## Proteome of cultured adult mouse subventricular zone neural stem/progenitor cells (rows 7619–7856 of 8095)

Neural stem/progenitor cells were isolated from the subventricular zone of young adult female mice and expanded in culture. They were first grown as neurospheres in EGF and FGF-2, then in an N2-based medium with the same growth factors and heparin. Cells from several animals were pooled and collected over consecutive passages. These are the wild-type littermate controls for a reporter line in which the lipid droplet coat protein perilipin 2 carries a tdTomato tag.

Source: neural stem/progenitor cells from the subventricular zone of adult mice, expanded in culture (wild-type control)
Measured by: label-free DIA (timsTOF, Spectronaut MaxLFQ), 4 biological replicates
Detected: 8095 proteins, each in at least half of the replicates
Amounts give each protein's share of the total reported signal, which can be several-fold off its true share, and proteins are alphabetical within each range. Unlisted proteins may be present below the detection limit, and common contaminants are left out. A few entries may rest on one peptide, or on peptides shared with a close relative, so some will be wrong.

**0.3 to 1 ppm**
{"Gene name": "Abhd14b", "Protein id": "Q8VCR7", "Description": "Putative protein-lysine deacylase ABHD14B"}
{"Gene name": "Abhd2", "Protein id": "Q9QXM0", "Description": "Monoacylglycerol lipase ABHD2"}
{"Gene name": "Acta2", "Protein id": "P62737", "Description": "Actin, aortic smooth muscle"}
{"Gene name": "Adcy3", "Protein id": "Q8VHH7", "Description": "Adenylate cyclase type 3"}
{"Gene name": "Alyref2", "Protein id": "Q9JJW6", "Description": "Aly/REF export factor 2"}
{"Gene name": "Ankrd9", "Protein id": "Q8BH83", "Description": "Ankyrin repeat domain-containing protein 9"}
{"Gene name": "Anks3", "Protein id": "Q9CZK6", "Description": "Ankyrin repeat and SAM domain-containing protein 3"}
{"Gene name": "Antxr2", "Protein id": "Q6DFX2", "Description": "Anthrax toxin receptor 2"}
{"Gene name": "Anxa11", "Protein id": "P97384", "Description": "Annexin A11"}
{"Gene name": "Aoc1", "Protein id": "Q8JZQ5", "Description": "Diamine oxidase [copper-containing]"}
{"Gene name": "Armc7", "Protein id": "Q3UJZ3", "Description": "Armadillo repeat-containing protein 7"}
{"Gene name": "Atg14", "Protein id": "Q8CDJ3", "Description": "Beclin 1-associated autophagy-related key regulator"}
{"Gene name": "Atg16l2", "Protein id": "Q6KAU8", "Description": "Protein Atg16l2"}
{"Gene name": "B3gat1", "Protein id": "Q9CW73", "Description": "Galactosylgalactosylxylosylprotein 3-beta-glucuronosyltransferase 1"}
{"Gene name": "B9d1", "Protein id": "Q9R1S0", "Description": "B9 domain-containing protein 1"}
{"Gene name": "Bach2", "Protein id": "P97303", "Description": "Transcription regulator protein BACH2"}
{"Gene name": "Bcdin3d", "Protein id": "Q91YP1", "Description": "RNA 5'-monophosphate methyltransferase"}
{"Gene name": "Bcl2l2", "Protein id": "P70345", "Description": "Bcl-2-like protein 2"}
{"Gene name": "Bdp1", "Protein id": "Q571C7", "Description": "Transcription factor TFIIIB component B'' homolog"}
{"Gene name": "Brsk2", "Protein id": "Q69Z98", "Description": "Serine/threonine-protein kinase BRSK2"}
{"Gene name": "Cacna1h", "Protein id": "O88427", "Description": "Voltage-dependent T-type calcium channel subunit alpha-1H"}
{"Gene name": "Capn1", "Protein id": "O35350", "Description": "Calpain-1 catalytic subunit"}
{"Gene name": "Cbfa2t2", "Protein id": "O70374", "Description": "Protein CBFA2T2"}
{"Gene name": "Ccnc", "Protein id": "Q62447", "Description": "Cyclin-C"}
{"Gene name": "Ccndbp1", "Protein id": "Q3TVC7", "Description": "Cyclin-D1-binding protein 1"}
{"Gene name": "Ccng1", "Protein id": "P51945", "Description": "Cyclin-G1"}
{"Gene name": "Ccpg1", "Protein id": "Q640L3", "Description": "Cell cycle progression protein 1"}
{"Gene name": "Cdc42bpg", "Protein id": "Q80UW5", "Description": "Serine/threonine-protein kinase MRCK gamma"}
{"Gene name": "Cdc42se2", "Protein id": "Q8BGH7", "Description": "CDC42 small effector protein 2"}
{"Gene name": "Cdkn3", "Protein id": "Q810P3", "Description": "Cyclin-dependent kinase inhibitor 3"}
{"Gene name": "Cdpf1", "Protein id": "Q8R3A2", "Description": "Cysteine-rich DPF motif domain-containing protein 1"}
{"Gene name": "Cep20", "Protein id": "Q9CZS3", "Description": "Centrosomal protein 20"}
{"Gene name": "Cgref1", "Protein id": "Q8R1U2", "Description": "Cell growth regulator with EF hand domain protein 1"}
{"Gene name": "Chrdl1", "Protein id": "Q920C1", "Description": "Chordin-like protein 1"}
{"Gene name": "Chtf8", "Protein id": "P0CG15", "Description": "Chromosome transmission fidelity protein 8 homolog"}
{"Gene name": "Cib1", "Protein id": "Q9Z0F4", "Description": "Calcium and integrin-binding protein 1"}
{"Gene name": "Cmtm3", "Protein id": "Q99LJ5", "Description": "CKLF-like MARVEL transmembrane domain-containing protein 3"}
{"Gene name": "Cmtm4", "Protein id": "Q8CJ61", "Description": "CKLF-like MARVEL transmembrane domain-containing protein 4"}
{"Gene name": "Cnnm2", "Protein id": "Q3TWN3", "Description": "Metal transporter CNNM2"}
{"Gene name": "Cox14", "Protein id": "Q8BH51", "Description": "Cytochrome c oxidase assembly protein COX14"}
{"Gene name": "Cplx1", "Protein id": "P63040", "Description": "Complexin-1"}
{"Gene name": "Cryl1", "Protein id": "Q99KP3", "Description": "Lambda-crystallin homolog"}
{"Gene name": "Ctbs", "Protein id": "Q8R242", "Description": "Di-N-acetylchitobiase"}
{"Gene name": "Ctdsp2", "Protein id": "Q8BX07", "Description": "Carboxy-terminal domain RNA polymerase II polypeptide A small phosphatase 2"}
{"Gene name": "Cth", "Protein id": "Q8VCN5", "Description": "Cystathionine gamma-lyase"}
{"Gene name": "Ctso", "Protein id": "Q8BM88", "Description": "Cathepsin O"}
{"Gene name": "Cul9", "Protein id": "Q80TT8", "Description": "Cullin-9"}
{"Gene name": "Cyp2j6", "Protein id": "O54750", "Description": "Cytochrome P450 2J6"}
{"Gene name": "Deaf1", "Protein id": "Q9Z1T5", "Description": "Deformed epidermal autoregulatory factor 1 homolog"}
{"Gene name": "Dffb", "Protein id": "O54788", "Description": "DNA fragmentation factor subunit beta"}
{"Gene name": "Dhx32", "Protein id": "Q8BZS9", "Description": "Putative pre-mRNA-splicing factor ATP-dependent RNA helicase DHX32"}
{"Gene name": "Dolk", "Protein id": "Q8R2Y3", "Description": "Dolichol kinase"}
{"Gene name": "Donson", "Protein id": "Q9QXP4", "Description": "Protein downstream neighbor of Son"}
{"Gene name": "Dus4l", "Protein id": "Q32M08", "Description": "tRNA-dihydrouridine(20a/20b) synthase [NAD(P)+]-like"}
{"Gene name": "E2f8", "Protein id": "Q58FA4", "Description": "Transcription factor E2F8"}
{"Gene name": "Ebag9", "Protein id": "Q9D0V7", "Description": "Receptor-binding cancer antigen expressed on SiSo cells"}
{"Gene name": "Eid2", "Protein id": "Q6X7S9", "Description": "EP300-interacting inhibitor of differentiation 2"}
{"Gene name": "Elof1", "Protein id": "P60003", "Description": "Transcription elongation factor 1 homolog"}
{"Gene name": "Elovl6", "Protein id": "Q920L5", "Description": "Very long chain fatty acid elongase 6"}
{"Gene name": "Enc1", "Protein id": "O35709", "Description": "Ectoderm-neural cortex protein 1"}
{"Gene name": "Eno2", "Protein id": "P17183", "Description": "Gamma-enolase"}
{"Gene name": "Entr1", "Protein id": "A2AIW0", "Description": "Endosome-associated-trafficking regulator 1"}
{"Gene name": "Erbb2", "Protein id": "P70424", "Description": "Receptor tyrosine-protein kinase erbB-2"}
{"Gene name": "Fam114a1", "Protein id": "Q9D281", "Description": "Protein Noxp20"}
{"Gene name": "Fam53c", "Protein id": "Q8BXQ8", "Description": "Protein FAM53C"}
{"Gene name": "Faxc", "Protein id": "Q3UMF9", "Description": "Failed axon connections homolog"}
{"Gene name": "Fbf1", "Protein id": "A2A870", "Description": "Fas-binding factor 1"}
{"Gene name": "Fbxl12", "Protein id": "Q9EPX5", "Description": "F-box/LRR-repeat protein 12"}
{"Gene name": "Fbxl16", "Protein id": "A2RT62", "Description": "F-box/LRR-repeat protein 16"}
{"Gene name": "Fbxl4", "Protein id": "Q8BH70", "Description": "F-box/LRR-repeat protein 4"}
{"Gene name": "Fbxo33", "Protein id": "Q8VE08", "Description": "F-box only protein 33"}
{"Gene name": "Fbxo5", "Protein id": "Q7TSG3", "Description": "F-box only protein 5"}
{"Gene name": "Fhip2b", "Protein id": "Q80YR2", "Description": "FHF complex subunit HOOK-interacting protein 2B"}
{"Gene name": "Foxm1", "Protein id": "O08696", "Description": "Forkhead box protein M1"}
{"Gene name": "Foxp1", "Protein id": "P58462", "Description": "Forkhead box protein P1"}
{"Gene name": "Foxp4", "Protein id": "Q9DBY0", "Description": "Forkhead box protein P4"}
{"Gene name": "Frmpd1", "Protein id": "A2AKB4", "Description": "FERM and PDZ domain-containing protein 1"}
{"Gene name": "Fuca2", "Protein id": "Q99KR8", "Description": "Plasma alpha-L-fucosidase"}
{"Gene name": "Galnt11", "Protein id": "Q921L8", "Description": "Polypeptide N-acetylgalactosaminyltransferase 11"}
{"Gene name": "Gas2l3", "Protein id": "Q3UWW6", "Description": "GAS2-like protein 3"}
{"Gene name": "Gprasp2", "Protein id": "Q8BUY8", "Description": "G-protein coupled receptor-associated sorting protein 2"}
{"Gene name": "Grk5", "Protein id": "Q8VEB1", "Description": "G protein-coupled receptor kinase 5"}
{"Gene name": "Grm1", "Protein id": "P97772", "Description": "Metabotropic glutamate receptor 1"}
{"Gene name": "Hace1", "Protein id": "Q3U0D9", "Description": "E3 ubiquitin-protein ligase HACE1"}
{"Gene name": "Hbegf", "Protein id": "Q06186", "Description": "Proheparin-binding EGF-like growth factor"}
{"Gene name": "Hebp1", "Protein id": "Q9R257", "Description": "Heme-binding protein 1"}
{"Gene name": "Hes1", "Protein id": "P35428", "Description": "Transcription factor HES-1"}
{"Gene name": "Hexim2", "Protein id": "Q3TVI4", "Description": "Protein HEXIM2"}
{"Gene name": "Hmgn3", "Protein id": "Q9DCB1", "Description": "High mobility group nucleosome-binding domain-containing protein 3"}
{"Gene name": "Hus1", "Protein id": "Q8BQY8", "Description": "Checkpoint protein HUS1"}
{"Gene name": "Hykk", "Protein id": "Q5U5V2", "Description": "Hydroxylysine kinase"}
{"Gene name": "Ift88", "Protein id": "Q61371", "Description": "Intraflagellar transport protein 88 homolog"}
{"Gene name": "Ino80b", "Protein id": "Q99PT3", "Description": "INO80 complex subunit B"}
{"Gene name": "Itgb3bp", "Protein id": "Q9CQ82", "Description": "Centromere protein R"}
{"Gene name": "Itpripl1", "Protein id": "A2ASA8", "Description": "Inositol 1,4,5-trisphosphate receptor-interacting protein-like 1"}
{"Gene name": "Kctd7", "Protein id": "Q8BJK1", "Description": "BTB/POZ domain-containing protein KCTD7"}
{"Gene name": "Kiaa0232", "Protein id": "Q80U59", "Description": "Uncharacterized protein KIAA0232"}
{"Gene name": "Klf10", "Protein id": "O89091", "Description": "Krueppel-like factor 10"}
{"Gene name": "Klhl2", "Protein id": "Q8JZP3", "Description": "Kelch-like protein 2"}
{"Gene name": "Krcc1", "Protein id": "Q99JT5", "Description": "Lysine-rich coiled-coil protein 1"}
{"Gene name": "Krtcap2", "Protein id": "Q5RL79", "Description": "Dolichyl-diphosphooligosaccharide--protein glycosyltransferase subunit KCP2"}
{"Gene name": "Large1", "Protein id": "Q9Z1M7", "Description": "Xylosyl- and glucuronyltransferase LARGE1"}
{"Gene name": "Limk1", "Protein id": "P53668", "Description": "LIM domain kinase 1"}
{"Gene name": "Lpin2", "Protein id": "Q99PI5", "Description": "Phosphatidate phosphatase LPIN2"}
{"Gene name": "Lrrcc1", "Protein id": "Q69ZB0", "Description": "Leucine-rich repeat and coiled-coil domain-containing protein 1"}
{"Gene name": "Lurap1", "Protein id": "Q9D6I9", "Description": "Leucine rich adaptor protein 1"}
{"Gene name": "Lyrm9", "Protein id": "Q3UN90", "Description": "LYR motif-containing protein 9"}
{"Gene name": "Mapk4", "Protein id": "Q6P5G0", "Description": "Mitogen-activated protein kinase 4"}
{"Gene name": "Mbtd1", "Protein id": "Q6P5G3", "Description": "MBT domain-containing protein 1"}
{"Gene name": "Mcoln1", "Protein id": "Q99J21", "Description": "Mucolipin-1"}
{"Gene name": "Med13l", "Protein id": "Q6JPI3", "Description": "Mediator of RNA polymerase II transcription subunit 13-like"}
{"Gene name": "Megf10", "Protein id": "Q6DIB5", "Description": "Multiple epidermal growth factor-like domains protein 10"}
{"Gene name": "Mettl18", "Protein id": "Q9CZ09", "Description": "Histidine protein methyltransferase 1 homolog"}
{"Gene name": "Mfsd14b", "Protein id": "Q8CIA9", "Description": "Hippocampus abundant transcript-like protein 1"}
{"Gene name": "Mfsd5", "Protein id": "Q921Y4", "Description": "Molybdate-anion transporter"}
{"Gene name": "Micu3", "Protein id": "Q9CTY5", "Description": "Calcium uptake protein 3, mitochondrial"}
{"Gene name": "Mief2", "Protein id": "Q5NCS9", "Description": "Mitochondrial dynamics protein MID49"}
{"Gene name": "Miga1", "Protein id": "Q4QQM5", "Description": "Mitoguardin 1"}
{"Gene name": "Mlkl", "Protein id": "Q9D2Y4", "Description": "Mixed lineage kinase domain-like protein"}
{"Gene name": "Mocs1", "Protein id": "Q5RKZ7", "Description": "Molybdenum cofactor biosynthesis protein 1"}
{"Gene name": "Mplkip", "Protein id": "Q9D011", "Description": "M-phase-specific PLK1-interacting protein"}
{"Gene name": "Mtfmt", "Protein id": "Q9D799", "Description": "Methionyl-tRNA formyltransferase, mitochondrial"}
{"Gene name": "Mtfr1", "Protein id": "Q99MB2", "Description": "Mitochondrial fission regulator 1"}
{"Gene name": "Mtnd1", "Protein id": "P03888", "Description": "NADH-ubiquinone oxidoreductase chain 1"}
{"Gene name": "Mysm1", "Protein id": "Q69Z66", "Description": "Deubiquitinase MYSM1"}
{"Gene name": "Nat8l", "Protein id": "Q3UGX3", "Description": "N-acetylaspartate synthetase"}
{"Gene name": "Nol4", "Protein id": "P60954", "Description": "Nucleolar protein 4"}
{"Gene name": "Nudt15", "Protein id": "Q8BG93", "Description": "Nucleotide triphosphate diphosphatase NUDT15"}
{"Gene name": "Nudt22", "Protein id": "Q9DD16", "Description": "Uridine diphosphate glucose pyrophosphatase NUDT22"}
{"Gene name": "Pard3b", "Protein id": "Q9CSB4", "Description": "Partitioning defective 3 homolog B"}
{"Gene name": "Pcgf5", "Protein id": "Q3UK78", "Description": "Polycomb group RING finger protein 5"}
{"Gene name": "Pcp4l1", "Protein id": "Q6W8Q3", "Description": "Purkinje cell protein 4-like protein 1"}
{"Gene name": "Peds1", "Protein id": "Q99LQ7", "Description": "Plasmanylethanolamine desaturase 1"}
{"Gene name": "Per1", "Protein id": "O35973", "Description": "Period circadian protein homolog 1"}
{"Gene name": "Pex2", "Protein id": "P55098", "Description": "Peroxisome biogenesis factor 2"}
{"Gene name": "Pik3r3", "Protein id": "Q64143", "Description": "Phosphatidylinositol 3-kinase regulatory subunit gamma"}
{"Gene name": "Plekhg2", "Protein id": "Q6KAU7", "Description": "Pleckstrin homology domain-containing family G member 2"}
{"Gene name": "Plekho1", "Protein id": "Q9JIY0", "Description": "Pleckstrin homology domain-containing family O member 1"}
{"Gene name": "Plpp4", "Protein id": "Q0VBU9", "Description": "Phospholipid phosphatase 4"}
{"Gene name": "Plscr1", "Protein id": "Q9JJ00", "Description": "Phospholipid scramblase 1"}
{"Gene name": "Podxl2", "Protein id": "Q8CAE9", "Description": "Podocalyxin-like protein 2"}
{"Gene name": "Pogk", "Protein id": "Q80TC5", "Description": "Pogo transposable element with KRAB domain"}
{"Gene name": "Polg2", "Protein id": "Q9QZM2", "Description": "DNA polymerase subunit gamma-2"}
{"Gene name": "Polr2k", "Protein id": "Q63871", "Description": "DNA-directed RNA polymerases I, II, and III subunit RPABC4"}
{"Gene name": "Prkcq", "Protein id": "Q02111", "Description": "Protein kinase C theta type"}
{"Gene name": "Prr5l", "Protein id": "A2AVJ5", "Description": "Proline-rich protein 5-like"}
{"Gene name": "Ptgds", "Protein id": "O09114", "Description": "Prostaglandin-H2 D-isomerase"}
{"Gene name": "Ptges3l", "Protein id": "Q9D9A7", "Description": "Putative protein PTGES3L"}
{"Gene name": "Pxmp2", "Protein id": "P42925", "Description": "Peroxisomal membrane protein 2"}
{"Gene name": "Q6GQU0", "Protein id": "Q6GQU0", "Description": "UPF0524 protein C3orf70 homolog"}
{"Gene name": "Q9CRW3", "Protein id": "Q9CRW3", "Description": "UPF0538 protein C2orf76 homolog"}
{"Gene name": "Rac3", "Protein id": "P60764", "Description": "Ras-related C3 botulinum toxin substrate 3"}
{"Gene name": "Ralgps1", "Protein id": "A2AR50", "Description": "Ras-specific guanine nucleotide-releasing factor RalGPS1"}
{"Gene name": "Rbm18", "Protein id": "Q9CR83", "Description": "Probable RNA-binding protein 18"}
{"Gene name": "Relb", "Protein id": "Q04863", "Description": "Transcription factor RelB"}
{"Gene name": "Renbp", "Protein id": "P82343", "Description": "N-acylglucosamine 2-epimerase"}
{"Gene name": "Resf1", "Protein id": "Q5DTW7", "Description": "Retroelement silencing factor 1"}
{"Gene name": "Rfng", "Protein id": "O09009", "Description": "Beta-1,3-N-acetylglucosaminyltransferase radical fringe"}
{"Gene name": "Rfx5", "Protein id": "Q9JL61", "Description": "DNA-binding protein Rfx5"}
{"Gene name": "Rfxank", "Protein id": "Q9Z205", "Description": "DNA-binding protein RFXANK"}
{"Gene name": "Ric3", "Protein id": "Q8BPM6", "Description": "Protein RIC-3"}
{"Gene name": "Rilpl2", "Protein id": "Q99LE1", "Description": "RILP-like protein 2"}
{"Gene name": "Rlbp1", "Protein id": "Q9Z275", "Description": "Retinaldehyde-binding protein 1"}
{"Gene name": "Rmi1", "Protein id": "Q9D4G9", "Description": "RecQ-mediated genome instability protein 1"}
{"Gene name": "Rnf122", "Protein id": "Q8BP31", "Description": "RING finger protein 122"}
{"Gene name": "Rnf26", "Protein id": "Q8BUH7", "Description": "E3 ubiquitin-protein ligase RNF26"}
{"Gene name": "Rpgr", "Protein id": "Q9R0X5", "Description": "X-linked retinitis pigmentosa GTPase regulator"}
{"Gene name": "Rpgrip1l", "Protein id": "Q8CG73", "Description": "Protein fantom"}
{"Gene name": "Rpp14", "Protein id": "Q9CQH8", "Description": "Ribonuclease P protein subunit p14"}
{"Gene name": "S100b", "Protein id": "P50114", "Description": "Protein S100-B"}
{"Gene name": "S1pr2", "Protein id": "P52592", "Description": "Sphingosine 1-phosphate receptor 2"}
{"Gene name": "Sc5d", "Protein id": "O88822", "Description": "Lathosterol oxidase"}
{"Gene name": "Sdc2", "Protein id": "P43407", "Description": "Syndecan-2"}
{"Gene name": "Sdhaf1", "Protein id": "Q3U276", "Description": "Succinate dehydrogenase assembly factor 1, mitochondrial"}
{"Gene name": "Sema4c", "Protein id": "Q64151", "Description": "Semaphorin-4C"}
{"Gene name": "Sema5a", "Protein id": "Q62217", "Description": "Semaphorin-5A"}
{"Gene name": "Serpinb10", "Protein id": "Q8K1K6", "Description": "Serpin B10"}
{"Gene name": "Sgcb", "Protein id": "P82349", "Description": "Beta-sarcoglycan"}
{"Gene name": "Sirt3", "Protein id": "Q8R104", "Description": "NAD-dependent protein deacetylase sirtuin-3"}
{"Gene name": "Slc20a1", "Protein id": "Q61609", "Description": "Sodium-dependent phosphate transporter 1"}
{"Gene name": "Slc25a28", "Protein id": "Q8R0Z5", "Description": "Mitoferrin-2"}
{"Gene name": "Slc25a33", "Protein id": "Q3TZX3", "Description": "Solute carrier family 25 member 33"}
{"Gene name": "Slc2a13", "Protein id": "Q3UHK1", "Description": "Proton myo-inositol cotransporter"}
{"Gene name": "Slc2a9", "Protein id": "Q3T9X0", "Description": "Solute carrier family 2, facilitated glucose transporter member 9"}
{"Gene name": "Slc6a6", "Protein id": "O35316", "Description": "Sodium- and chloride-dependent taurine transporter"}
{"Gene name": "Smo", "Protein id": "P56726", "Description": "Protein smoothened"}
{"Gene name": "Snapc1", "Protein id": "Q8K0S9", "Description": "snRNA-activating protein complex subunit 1"}
{"Gene name": "Snapc2", "Protein id": "Q91XA5", "Description": "snRNA-activating protein complex subunit 2"}
{"Gene name": "Snapc3", "Protein id": "Q9D2C9", "Description": "snRNA-activating protein complex subunit 3"}
{"Gene name": "Snx11", "Protein id": "Q91WL6", "Description": "Sorting nexin-11"}
{"Gene name": "Sostdc1", "Protein id": "Q9CQN4", "Description": "Sclerostin domain-containing protein 1"}
{"Gene name": "Spsb2", "Protein id": "O88838", "Description": "SPRY domain-containing SOCS box protein 2"}
{"Gene name": "Ss18l1", "Protein id": "Q8BW22", "Description": "Calcium-responsive transactivator"}
{"Gene name": "St3gal2", "Protein id": "Q11204", "Description": "CMP-N-acetylneuraminate-beta-galactosamide-alpha-2,3-sialyltransferase 2"}
{"Gene name": "Stk11ip", "Protein id": "Q3TAA7", "Description": "Serine/threonine-protein kinase 11-interacting protein"}
{"Gene name": "Susd6", "Protein id": "Q8BGE4", "Description": "Sushi domain-containing protein 6"}
{"Gene name": "Sv2a", "Protein id": "Q9JIS5", "Description": "Synaptic vesicle glycoprotein 2A"}
{"Gene name": "Syp", "Protein id": "Q62277", "Description": "Synaptophysin"}
{"Gene name": "Tab3", "Protein id": "Q571K4", "Description": "TGF-beta-activated kinase 1 and MAP3K7-binding protein 3"}
{"Gene name": "Taf11", "Protein id": "Q99JX1", "Description": "Transcription initiation factor TFIID subunit 11"}
{"Gene name": "Tango2", "Protein id": "P54797", "Description": "Transport and Golgi organization 2 homolog"}
{"Gene name": "Tbc1d2b", "Protein id": "Q3U0J8", "Description": "TBC1 domain family member 2B"}
{"Gene name": "Tbp", "Protein id": "P29037", "Description": "TATA-box-binding protein"}
{"Gene name": "Tceanc2", "Protein id": "Q8R2M0", "Description": "Transcription elongation factor A N-terminal and central domain-containing protein 2"}
{"Gene name": "Tmem186", "Protein id": "Q9CR76", "Description": "Transmembrane protein 186"}
{"Gene name": "Tmem219", "Protein id": "Q9D123", "Description": "Insulin-like growth factor-binding protein 3 receptor"}
{"Gene name": "Tmem38b", "Protein id": "Q9DAV9", "Description": "Trimeric intracellular cation channel type B"}
{"Gene name": "Tmem39b", "Protein id": "Q810L4", "Description": "Transmembrane protein 39B"}
{"Gene name": "Tmem51", "Protein id": "Q99LG1", "Description": "Transmembrane protein 51"}
{"Gene name": "Tmem87b", "Protein id": "Q8BKU8", "Description": "Transmembrane protein 87B"}
{"Gene name": "Tmem98", "Protein id": "Q91X86", "Description": "Transmembrane protein 98"}
{"Gene name": "Tnfrsf12a", "Protein id": "Q9CR75", "Description": "Tumor necrosis factor receptor superfamily member 12A"}
{"Gene name": "Trim23", "Protein id": "Q8BGX0", "Description": "E3 ubiquitin-protein ligase TRIM23"}
{"Gene name": "Trip6", "Protein id": "Q9Z1Y4", "Description": "Thyroid receptor-interacting protein 6"}
{"Gene name": "Trpc2", "Protein id": "Q9R244", "Description": "Short transient receptor potential channel 2"}
{"Gene name": "Ttll1", "Protein id": "Q91V51", "Description": "Polyglutamylase complex subunit TTLL1"}
{"Gene name": "Tube1", "Protein id": "Q9D6T1", "Description": "Tubulin epsilon chain"}
{"Gene name": "Txndc11", "Protein id": "Q8K2W3", "Description": "Thioredoxin domain-containing protein 11"}
{"Gene name": "Ube2e3", "Protein id": "P52483", "Description": "Ubiquitin-conjugating enzyme E2 E3"}
{"Gene name": "Ube2l6", "Protein id": "Q9QZU9", "Description": "Ubiquitin/ISG15-conjugating enzyme E2 L6"}
{"Gene name": "Vangl1", "Protein id": "Q80Z96", "Description": "Vang-like protein 1"}
{"Gene name": "Vps9d1", "Protein id": "Q8C190", "Description": "VPS9 domain-containing protein 1"}
{"Gene name": "Zbtb41", "Protein id": "Q811F1", "Description": "Zinc finger and BTB domain-containing protein 41"}
{"Gene name": "Zbtb45", "Protein id": "Q52KG4", "Description": "Zinc finger and BTB domain-containing protein 45"}
{"Gene name": "Zcchc17", "Protein id": "Q9ESX4", "Description": "Zinc finger CCHC domain-containing protein 17"}
{"Gene name": "Zcchc3", "Protein id": "Q8BPK2", "Description": "Zinc finger CCHC domain-containing protein 3"}
{"Gene name": "Zdhhc7", "Protein id": "Q91WU6", "Description": "Palmitoyltransferase ZDHHC7"}
{"Gene name": "Zik1", "Protein id": "Q80YP6", "Description": "Zinc finger protein interacting with ribonucleoprotein K"}
{"Gene name": "Zmym5", "Protein id": "Q3U2E2", "Description": "Zinc finger MYM-type protein 5"}
{"Gene name": "Zmynd19", "Protein id": "Q9CQG3", "Description": "Zinc finger MYND domain-containing protein 19"}
{"Gene name": "Znf250", "Protein id": "Q7TNU6", "Description": "Zinc finger protein 250"}
{"Gene name": "Znf346", "Protein id": "Q9R0B7", "Description": "Zinc finger protein 346"}
{"Gene name": "Znf513", "Protein id": "Q6PD29", "Description": "Zinc finger protein 513"}
{"Gene name": "Znf710", "Protein id": "Q3U288", "Description": "Zinc finger protein 710"}
{"Gene name": "Znf740", "Protein id": "Q6NZQ6", "Description": "Zinc finger protein 740"}
{"Gene name": "Znf746", "Protein id": "Q3U133", "Description": "Zinc finger protein 746"}
{"Gene name": "Znf827", "Protein id": "Q505G8", "Description": "Zinc finger protein 827"}
{"Gene name": "Znrf1", "Protein id": "Q91V17", "Description": "E3 ubiquitin-protein ligase ZNRF1"}